Title: Proteome of the acrorhagi of the sea anemone Actinia fragacea (rows 1–199 of 1198)

Acrorhagi are bead-like structures below the tentacle ring of some sea anemones, packed with stinging cells and used in fights with neighbouring anemones. They were dissected from Actinia fragacea collected on the Portuguese coast. Proteins were identified against gene models of the related Actinia tenebrosa and other cnidarians, so their names are assigned by homology.

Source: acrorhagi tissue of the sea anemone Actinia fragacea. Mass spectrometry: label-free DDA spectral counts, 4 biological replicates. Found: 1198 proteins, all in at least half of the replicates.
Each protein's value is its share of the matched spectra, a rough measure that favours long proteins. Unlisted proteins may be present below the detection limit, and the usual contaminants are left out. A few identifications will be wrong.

Major antigen-like (LOC116302485) [A0A6P8ILG1]: 47000 ppm; Filamin-A-like (LOC116305872) [A0A6P8IWE9]: 21000 ppm; Myosin heavy chain, striated muscle-like isoform X1 (LOC116299520) [A0A6P8IE54]: 15000 ppm; Uncharacterized protein LOC116290938 (LOC116290938) [A0A6P8HMQ5]: 14000 ppm; Spectrin alpha chain, non-erythrocytic 1-like (LOC116308157) [A0A6P8J9G7]: 14000 ppm; Microtubule-associated protein futsch-like (LOC116298974) [A0A6P8ICI1]: 14000 ppm; DELTA-actitoxin-Afr1a (B9W5G6): 13000 ppm; Actin, cytoplasmic-like (LOC116301916) [A0A6P8IJM9]: 12000 ppm; Tropomyosin-like (LOC116303629) [A0A6P8IPS3]: 12000 ppm.
Mucin-5AC-like (LOC116293413) [A0A6P8HLS4]: 10000 ppm; Major antigen-like (LOC116302483) [A0A6P8IMP2]: 10000 ppm; GFP-like non-fluorescent chromoprotein FP595 (LOC116287602) [A0A6P8H3W9]: 9800 ppm; Calmodulin-like protein 12 (LOC116309061) [A0A6P8J6M5]: 8900 ppm; Uncharacterized protein LOC116287130 isoform X1 (LOC116287130) [A0A6P8HAV6]: 8700 ppm; Protocadherin-like protein (LOC116305383) [A0A6P8IZC5]: 8600 ppm; Neurogenic locus notch homolog protein 1-like isoform X1 (LOC116305499) [A0A6P8IW82]: 8200 ppm; Spectrin beta chain (LOC116290061) [A0A6P8HCV3]: 7300 ppm; Myosin-10-like (LOC116307794) [A0A6P8J216]: 7300 ppm.
Failed axon connections homolog (LOC116292858) [A0A6P8HM51]: 6900 ppm; RNA-binding protein 25-like isoform X1 (LOC116309075) [A0A6P8J6Q8]: 6400 ppm; Betaine--homocysteine S-methyltransferase 1-like (LOC116294619) [A0A6P8HSE7]: 5700 ppm; Nesprin-1-like (LOC116308019) [A0A6P8J3K3]: 5400 ppm; Calmodulin-like protein 12 (LOC116305655) [A0A6P8IVY0]: 5300 ppm; Reticulocalbin-3 (LOC116294961) [A0A6P8HQ76]: 5200 ppm; DELTA-actitoxin-Afr1c (A0A515MEN7): 5100 ppm; Uncharacterized protein LOC116306312 (LOC116306312) [A0A6P8J3P4]: 4900 ppm; ZP domain-containing protein-like (LOC116286477) [A0A6P8H8V9]: 4800 ppm.
Hemicentin-1-like (LOC116297261) [A0A6P8I0R0]: 4800 ppm; Tropomyosin-2-like (LOC116295717) [A0A6P8I3W1]: 4500 ppm; Band 4.1-like protein 1 (LOC116288924) [A0A6P8HGD4]: 4300 ppm; Aminopeptidase (LOC116307796) [A0A6P8J852]: 4300 ppm; Talin-2-like (LOC116304195) [A0A6P8IU60]: 4300 ppm; Major antigen-like (LOC116302482) [A0A6P8ILJ0]: 4100 ppm; EGF and laminin G domain-containing protein-like (LOC116295432) [A0A6P8HRT5]: 4100 ppm; Enolase (LOC116297526) [A0A6P8I1G4]: 3800 ppm; Glyceraldehyde-3-phosphate dehydrogenase (LOC116300146) [A0A6P8I9T7]: 3800 ppm.
Gelsolin-like protein 1 isoform X1 (LOC116300252) [A0A6P8IE70]: 3700 ppm; Neurocalcin homolog isoform X1 (LOC116305731) [A0A6P8IWQ5]: 3700 ppm; dihydropyrimidinase (LOC116307765) [A0A6P8JAU8]: 3700 ppm; Calmodulin-like isoform X1 (LOC116309065) [A0A6P8J5S5]: 3700 ppm; Aminopeptidase W07G4.4 (LOC116302420) [A0A6P8IMG4]: 3700 ppm; Calbindin-32-like isoform X1 (LOC116306424) [A0A6P8J2P9]: 3700 ppm; Fructose-bisphosphate aldolase (LOC116288771) [A0A6P8H7K2]: 3600 ppm; Protein disulfide-isomerase (LOC116295368) [A0A6P8I2E5]: 3600 ppm; Titin-like isoform X3 (LOC116288075) [A0A6P8HDK5]: 3600 ppm.
Superoxide dismutase (LOC116305326) [A0A6P8IYQ1]: 3500 ppm; Deleted in malignant brain tumors 1 protein-like (LOC116299620) [A0A6P8IDD0]: 3500 ppm; Cytosolic non-specific dipeptidase-like isoform X1 (LOC116307316) [A0A6P8J1E9]: 3400 ppm; Fibronectin type III domain-containing protein-like (LOC116286544) [A0A6P8GZP3]: 3300 ppm; Lethal(2) giant larvae protein homolog 1-like isoform X1 (LOC116296285) [A0A6P8I5D4]: 3300 ppm; Reticulocalbin-3 (LOC116295890) [A0A6P8HTJ0]: 3300 ppm; Gelsolin-like protein 1 (LOC116300251) [A0A6P8IEX9]: 3200 ppm; Protein CutA homolog (LOC116297729) [A0A6P8I2X6]: 3200 ppm; Endoplasmin-like (LOC116304863) [A0A6P8IX34]: 3200 ppm.
PDZ and LIM domain protein 5-like isoform X1 (LOC116308055) [A0A6P8J2Q6]: 3100 ppm; Tropomyosin-2-like (LOC116287308) [A0A6P8H2K8]: 3100 ppm; Calreticulin (LOC116307343) [A0A6P8J0L6]: 3100 ppm; Radixin-like (LOC116303168) [A0A6P8IQI0]: 3000 ppm; Tubulin beta chain (LOC116303497) [A0A6P8IPW0]: 2900 ppm; ZP domain-containing protein-like isoform X1 (LOC116301747) [A0A6P8IIX6]: 2800 ppm; Glutamic acid-rich protein-like (LOC116293607) [A0A6P8HPD5]: 2800 ppm; Uncharacterized protein LOC116290231 (LOC116290231) [A0A6P8HK77]: 2800 ppm; 2-iminobutanoate/2-iminopropanoate deaminase-like isoform X2 (LOC116288938) [A0A6P8HGF7]: 2700 ppm.
Reticulocalbin-3 (LOC116296008) [A0A6P8HWS6]: 2700 ppm; Betaine--homocysteine S-methyltransferase 1-like isoform X1 (LOC116297504) [A0A6P8I1E8]: 2700 ppm; Histone H4 (LOC116289407) [A0A6P8H706]: 2600 ppm; Tight junction protein ZO-1-like isoform X1 (LOC116307187) [A0A6P8J083]: 2600 ppm; Ribosome-binding protein 1-like (LOC116301044) [A0A6P8IH09]: 2500 ppm; scavenger receptor cysteine-rich domain superfamily protein-like (LOC116287676) [A0A6P8H440]: 2400 ppm; Myophilin-like isoform X1 (LOC116302598) [A0A6P8IMJ4]: 2400 ppm; Catalase (LOC116300772) [A0A6P8IFP3]: 2400 ppm; Trefoil factor 2-like (LOC116305200) [A0A6P8IY78]: 2300 ppm.
Trichohyalin-like isoform X1 (LOC116302387) [A0A6P8IMB6]: 2300 ppm; Vinculin (LOC116293823) [A0A6P8HPZ5]: 2300 ppm; Cysteine and glycine-rich protein 1-like (LOC116306377) [A0A6P8IYN5]: 2300 ppm; Uncharacterized protein LOC116294985 (LOC116294985) [A0A6P8I0Y9]: 2300 ppm; Aspartate aminotransferase (LOC116291719) [A0A6P8HQA5]: 2300 ppm; Alpha-adducin-like (LOC116296815) [A0A6P8HWJ8]: 2200 ppm; Peptidyl-glycine alpha-amidating monooxygenase B-like isoform X1 (LOC116290559) [A0A6P8HEP5]: 2200 ppm; Ubiquitin-ribosomal protein eS31 fusion protein (LOC116302103) [A0A6P8IJS6]: 2200 ppm; Actin, cytoplasmic-like (LOC116305986) [A0A6P8IXP3]: 2200 ppm.
Fasciclin-2-like isoform X1 (LOC116302270) [A0A6P8ILU3]: 2200 ppm; Probable aminopeptidase NPEPL1 (LOC116306163) [A0A6P8IY42]: 2200 ppm; HIV Tat-specific factor 1-like (LOC116301984) [A0A6P8IJX9]: 2200 ppm; Transgelin (LOC116290234) [A0A6P8HBT5]: 2200 ppm; Heat shock cognate 71 kDa protein (LOC116288647) [A0A6P8HFH9]: 2200 ppm; Myosin-2 essential light chain-like (LOC116297489) [A0A6P8I212]: 2200 ppm; CD109 antigen (LOC116299474) [A0A6P8I7L3]: 2200 ppm; Calcyphosin-like protein (LOC116299150) [A0A6P8ICR7]: 2200 ppm; ZP domain-containing protein-like (LOC116301744) [A0A6P8IIX3]: 2200 ppm.
14-3-3-like protein (LOC116304787) [A0A6P8IWK4]: 2100 ppm; Nucleobindin-2-like (LOC116300255) [A0A6P8IEY0]: 2100 ppm; Beta-hexosaminidase (LOC116287940) [A0A6P8HD84]: 2100 ppm; Glutamate dehydrogenase (LOC116301251) [A0A6P8IH17]: 2000 ppm; Endothelin-converting enzyme 1-like (LOC116293591) [A0A6P8HMF6]: 2000 ppm; Dihydrolipoyl dehydrogenase (LOC116287806) [A0A6P8H1U8]: 2000 ppm; Titin-like (LOC116304391) [A0A6P8ISM0]: 2000 ppm; Tubulin alpha chain (LOC116288695) [A0A6P8H7A4]: 2000 ppm; 60 kDa heat shock protein, mitochondrial-like (LOC116296731) [A0A6P8HZE9]: 1900 ppm.
Ankyrin-3-like (LOC116290152) [A0A6P8H994]: 1900 ppm; Calcium-binding protein LPS1-alpha-like (LOC116299632) [A0A6P8IDD9]: 1900 ppm; Na(+)/H(+) exchange regulatory cofactor NHE-RF1-like (LOC116300885) [A0A6P8IG82]: 1900 ppm; Endoplasmic reticulum chaperone BIP (LOC116298213) [A0A6P8IAZ2]: 1800 ppm; Phosphotriesterase-related protein-like (LOC116288814) [A0A6P8H7Q8]: 1800 ppm; Myosin regulatory light polypeptide 9-like (LOC116302469) [A0A6P8ILE7]: 1800 ppm; Far upstream element-binding protein 3-like isoform X1 (LOC116290080) [A0A6P8H924]: 1800 ppm; Sorting nexin-2 (LOC116297462) [A0A6P8IA27]: 1800 ppm; Uncharacterized protein LOC116288480 isoform X1 (LOC116288480) [A0A6P8H6L8]: 1800 ppm.
Serine hydroxymethyltransferase (LOC116295461) [A0A6P8HUZ8]: 1800 ppm; Glycine-rich RNA-binding protein-like isoform X1 (LOC116299049) [A0A6P8I4P7]: 1700 ppm; Integumentary mucin C.1-like (LOC116298803) [A0A6P8IC48]: 1700 ppm; Acidic leucine-rich nuclear phosphoprotein 32 family member B-like (LOC116288169) [A0A6P8HDY6]: 1700 ppm; Uncharacterized protein LOC116302668 (LOC116302668) [A0A6P8IM20]: 1700 ppm; Gelsolin-like protein 1 (LOC116300248) [A0A6P8IA26]: 1700 ppm; Src substrate cortactin-like (LOC116293864) [A0A6P8HNF6]: 1700 ppm; Uncharacterized protein LOC116297910 (LOC116297910) [A0A6P8I3Q6]: 1700 ppm; Aminopeptidase NAALADL1-like (LOC116297040) [A0A6P8HXE0]: 1700 ppm.
Dynactin subunit 2-B-like (LOC116301145) [A0A6P8IH23]: 1600 ppm; Adenylyl cyclase-associated protein (LOC116292297) [A0A6P8HGA7]: 1600 ppm; Uncharacterized protein LOC116286621 (LOC116286621) [A0A6P8GZW3]: 1600 ppm; Natterin-4-like (LOC116306141) [A0A6P8IY19]: 1600 ppm; Uncharacterized protein LOC116289442 (LOC116289442) [A0A6P8H761]: 1600 ppm; phosphoglucomutase (alpha-D-glucose-1,6-bisphosphate-dependent) (LOC116307973) [A0A6P8J8R7]: 1600 ppm; Uncharacterized protein LOC116290232 (LOC116290232) [A0A6P8H9G2]: 1600 ppm; A disintegrin and metalloproteinase with thrombospondin motifs 18-like (LOC116295494) [A0A6P8HS17]: 1600 ppm; DELTA-actitoxin-Ate1a (P61915): 1600 ppm.
Adseverin-like (LOC116296709) [A0A6P8I6H3]: 1600 ppm; Uncharacterized protein LOC116293538 isoform X1 (LOC116293538) [A0A6P8HKE0]: 1600 ppm; Aminopeptidase (LOC116303099) [A0A6P8IPN2]: 1500 ppm; Tropomyosin-1-like (LOC116307355) [A0A6P8J928]: 1500 ppm; Propionyl-CoA carboxylase beta chain, mitochondrial (LOC116286817) [A0A6P8H929]: 1500 ppm; Uncharacterized protein LOC116290008 (LOC116290008) [A0A6P8H8T6]: 1500 ppm; phosphoenolpyruvate carboxykinase (GTP) (LOC116303070) [A0A6P8IMW7]: 1500 ppm; GFP-like non-fluorescent chromoprotein FP595 (LOC116302120) [A0A6P8ILA5]: 1500 ppm; Sorbin and SH3 domain-containing protein 1 homolog isoform X1 (LOC116305057) [A0A6P8IXZ5]: 1500 ppm.
Carboxypeptidase Q (LOC116289924) [A0A6P8H8F7]: 1500 ppm; Integrin beta (LOC116296725) [A0A6P8I7I9]: 1500 ppm; Golgi apparatus protein 1-like isoform X1 (LOC116292546) [A0A6P8HIS0]: 1500 ppm; Uncharacterized protein LOC116294986 (LOC116294986) [A0A6P8HTI4]: 1400 ppm; Tropomodulin-1-like (LOC116299878) [A0A6P8IEN3]: 1400 ppm; Uncharacterized protein LOC116303960 (LOC116303960) [A0A6P8IT64]: 1400 ppm; Retinal dehydrogenase 1-like (LOC116289168) [A0A6P8HH62]: 1400 ppm; Myosin regulatory light chain 12B-like (LOC116293213) [A0A6P8HJB2]: 1400 ppm; GRIP and coiled-coil domain-containing protein 2-like (LOC116301995) [A0A6P8IJG5]: 1400 ppm.
S-(hydroxymethyl)glutathione dehydrogenase (LOC116288230) [A0A6P8HDZ0]: 1400 ppm; Glutamic acid-rich protein-like (LOC116308865) [A0A6P8J654]: 1400 ppm; Uncharacterized protein LOC116289070 (LOC116289070) [A0A6P8H8J2]: 1400 ppm; Fascin (LOC116297236) [A0A6P8I187]: 1400 ppm; EF-hand domain-containing protein D2-like (LOC116296524) [A0A6P8HVH6]: 1400 ppm; Uncharacterized protein LOC116297886 (LOC116297886) [A0A6P8I2N1]: 1400 ppm; Malate dehydrogenase (LOC116287870) [A0A6P8H4G2]: 1400 ppm; Uncharacterized protein LOC116294664 isoform X1 (LOC116294664) [A0A6P8HZX9]: 1400 ppm; Proteasome subunit beta (LOC116295665) [A0A6P8HVM2]: 1300 ppm.
Alpha-mannosidase (LOC116289045) [A0A6P8HGV7]: 1300 ppm; UPF0577 protein KIAA1324-like (LOC116295656) [A0A6P8HVN7]: 1300 ppm; Cuticle collagen 1-like (LOC116299669) [A0A6P8IDG1]: 1300 ppm; Uncharacterized protein LOC116293127 (LOC116293127) [A0A6P8HN24]: 1300 ppm; Drebrin-like protein B (LOC116297894) [A0A6P8I2N6]: 1300 ppm; peptidylprolyl isomerase (LOC116294251) [A0A6P8HPY9]: 1300 ppm; Uncharacterized protein LOC116302554 (LOC116302554) [A0A6P8IME2]: 1300 ppm; thioredoxin-dependent peroxiredoxin (LOC116302337) [A0A6P8IL11]: 1300 ppm; Complement C1q subcomponent subunit B-like isoform X1 (LOC116299674) [A0A6P8IDG2]: 1300 ppm.
FK506-binding protein 5-like (LOC116290839) [A0A6P8HFQ2]: 1300 ppm; Cholinesterase 2-like (LOC116287340) [A0A6P8HBK9]: 1300 ppm; Melanotransferrin-like (LOC116303713) [A0A6P8IS45]: 1200 ppm; Uncharacterized protein LOC116290940 isoform X2 (LOC116290940) [A0A6P8HMQ2]: 1200 ppm; Alpha-actinin-1-like (LOC116297027) [A0A6P8HXB0]: 1200 ppm; Proteasome subunit alpha type (LOC116294897) [A0A6P8HSN0]: 1200 ppm; Tubulin polymerization-promoting protein family member 2-like (LOC116298759) [A0A6P8I5G1]: 1200 ppm; Actinia tenebrosa protease inhibitors (A0A6P8HC43): 1200 ppm; Ras-related protein Rab-1A (LOC116302738) [A0A6P8ILU8]: 1200 ppm.
Neutral and basic amino acid transport protein rBAT-like (LOC116304662) [A0A6P8ITS1]: 1200 ppm; Allograft inflammatory factor 1-like isoform X1 (LOC116296482) [A0A6P8I5U8]: 1200 ppm; Actin-depolymerizing factor 3-like (LOC116290673) [A0A6P8HLX2]: 1200 ppm; Uncharacterized protein LOC116296656 (LOC116296656) [A0A6P8I6C6]: 1200 ppm; Fumarylacetoacetate hydrolase domain-containing protein 2-like (LOC116302201) [A0A6P8IKK9]: 1200 ppm; Death-associated protein 1-like (LOC116287174) [A0A6P8GZT7]: 1200 ppm; Microtubule-associated protein 1B-like (LOC116297751) [A0A6P8IAZ9]: 1200 ppm; Hsc70-interacting protein-like isoform X1 (LOC116288312) [A0A6P8H644]: 1200 ppm; Alanine--glyoxylate aminotransferase (LOC116300507) [A0A6P8I9I0]: 1200 ppm.
Aspartyl aminopeptidase (LOC116295452) [A0A6P8HRV8]: 1200 ppm; Myotrophin-like (LOC116307112) [A0A6P8J7P5]: 1200 ppm; Endothelin-converting enzyme homolog isoform X1 (LOC116305239) [A0A6P8IYD3]: 1200 ppm; Rho GDP-dissociation inhibitor 3 (LOC116295375) [A0A6P8HUR1]: 1200 ppm; LIM and SH3 domain protein Lasp-like (LOC116300074) [A0A6P8IDY0]: 1200 ppm; Cellular nucleic acid-binding protein-like (LOC116305876) [A0A6P8IX35]: 1200 ppm; Profilin (LOC116295971) [A0A6P8HWP0]: 1200 ppm; Peroxiredoxin-6-like (LOC116304834) [A0A6P8IU89]: 1200 ppm; 14-3-3-like protein 2 (LOC116301142) [A0A6P8IGQ7]: 1200 ppm.
Caldesmon-like isoform X1 (LOC116296751) [A0A6P8I7L5]: 1200 ppm; Glucosidase 2 subunit beta (LOC116287952) [A0A6P8HD93]: 1100 ppm; Endothelin-converting enzyme 1-like (LOC116294768) [A0A6P8HST7]: 1100 ppm; Eukaryotic translation initiation factor 5A (LOC116291404) [A0A6P8HHL6]: 1100 ppm; Lysosomal alpha-glucosidase-like (LOC116308764) [A0A6P8J4W8]: 1100 ppm; Coadhesin-like (LOC116291854) [A0A6P8HJ95]: 1100 ppm; Heat shock protein HSP 90-alpha-like (LOC116301725) [A0A6P8IJR4]: 1100 ppm; Lamin-A-like isoform X1 (LOC116306100) [A0A6P8IX95]: 1100 ppm; Sorting nexin (LOC116301225) [A0A6P8IHR3]: 1100 ppm.
protein disulfide-isomerase (LOC116305384) [A0A6P8IV09]: 1100 ppm.

Besides cytoskeletal and muscle proteins such as filamin-like, myosin heavy chain-like and tropomyosin-like proteins, the actinoporin DELTA-actitoxin-Afr1a ranks high. Several calcium-binding proteins (calmodulin-like, neurocalcin and calbindin homologs) and a GFP-like chromoprotein are also prominent. The replicates are repeats from only three specimens, not independent animals.